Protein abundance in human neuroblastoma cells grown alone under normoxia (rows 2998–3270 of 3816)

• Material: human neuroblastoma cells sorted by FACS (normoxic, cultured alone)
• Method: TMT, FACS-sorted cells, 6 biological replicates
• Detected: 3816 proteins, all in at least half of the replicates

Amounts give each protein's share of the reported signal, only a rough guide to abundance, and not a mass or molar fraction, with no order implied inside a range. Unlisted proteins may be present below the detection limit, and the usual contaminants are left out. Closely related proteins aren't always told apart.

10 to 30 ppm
ABCD3; ABHD14B; ABI1; ABL2; ADAM10; ADD3; ADPGK; AGAP3; AIFM2; ALAD; ANK3.
ANKZF1; ANLN; ARAP1; ARFGAP3; ARL1; ARPP19; ASAP2; ASF1B; ATG16L1; ATG4B; ATPAF1.
AVEN; BABAM1; BCAP29; BICD2; BIRC5; BIRC6; BLMH; BNIP1; BOD1L1; BPTF; CAB39.
CACUL1; CASP8AP2; CC2D1B; CCDC137; CCDC50; CCNB1; CDC42EP3; CEND1; CHMP7; CLPTM1; COG3.
COMMD10; COX20; COX7A2L; CPD; CPNE8; CPOX; CWC22; CYB5R1; CYP51A1; CYTH1/CYTH2/CYTH3; DDT/DDTL.
DEGS1; DICER1; DLG1; DLGAP5; DNAJB12; DNAJC10; DPH6; DUSP12; EBP; EED; EGFR.
EHMT2; EI24; EIF2D; EML3; ENDOD1; EPB41L5; EPN1; EPS15; EXOSC5; EXTL2; FAM114A2.
FAM3C; FANCI; FLAD1; FLYWCH2; FTH1; GADD45GIP1; GFM2; GGPS1; GLA; GLIPR2; GLRX5.
GMNN; GMPPA; GNAI2; GPD1L; GRN; GTF2H2C/GTF2H2; GTPBP10; GUF1; H1-3; H2AX; HAGH.
HEATR5B; HGH1; HIRIP3; HLA-G/HLA-E; HMBOX1; HMCES; HS1BP3; INTS3; ISG20L2; ITSN1; KCTD15.
KIAA1143; KIAA2013; KIF1A; KIF22; KIF26B; KIF3B; KIFC1; KLC4; KPNA3; LAMTOR4; LAS1L.
LGALS3; LGALSL; LIG1; LLPH; LRBA; LRWD1; MADD; MAPRE2; MAVS; MAZ; MBOAT2.
MDP1; MED16; MED17; MGA; MGAT2; MORF4L1; MRC2; MRPL14; MRPL3; MRPL33; MRPL41.
MRPL50; MRPL58; MRPS27; MRPS5; MTERF3; MTNAP1; MTPAP; MYLK; MYO9B; NAB2; NBAS.
NCAPG2; NDUFB1; NDUFS7; NECAP1; NEPRO; NHEJ1; NHSL2; NIP7; NKAP/NKAPL; NOL7; NOL8.
NT5C2; NT5DC3; NUDCD3; OGFOD3; ORC3; OTUD7B; OTULIN; P4HA2; PARP2; PATL1; PAXIP1.
PBXIP1; PDPR; PDRG1; PDXK; PDZRN3; PEX14; PIGT; PIK3R4; PIP5K1A; PKP1; PLS1.
POLB; POLR1E; POLR2G; POLR3A; POM121C/POM121; PPP2R5C; PRRC2B; PTDSS2; PUS3; PXDN; QSOX2.
RAB5B; RAMAC; RANBP9; REEP3; REL; RET; RETREG3; RING1; RNF113A; RNF7; RRP8.
SAAL1; SAMHD1; SAP130; SARS2; SCAF11; SCAMP2; SDAD1; SDF2; SEC22A; SEC24A; SELENOF.
SETD7; SFSWAP; SLC25A1; SLC30A7; SLC35A4; SLC7A1; SLU7; SMC6; SMYD3; SNX7; SPEN.
SPTLC2; SQLE; STX12; STX18; SUPT4H1; SV2A; SYN1; SYN2; TMED3; TMX2; TNRC6B.
TOR1A; TP53; TRAPPC12; TRIM24; TRMT1L; TTC5; TTK; TTN; TUBB2A; TXN2; UBN2.
URI1; UROD; USP48; USP8; VPS25; VPS33A; VPS37A; VPS39; WAC; WAPL; WASHC2A/WASHC2C.
WDR45; WFS1; XXYLT1; YTHDC2; ZC3H13; ZC3H7B; ZNF280C; ZNF622; ZNRD2.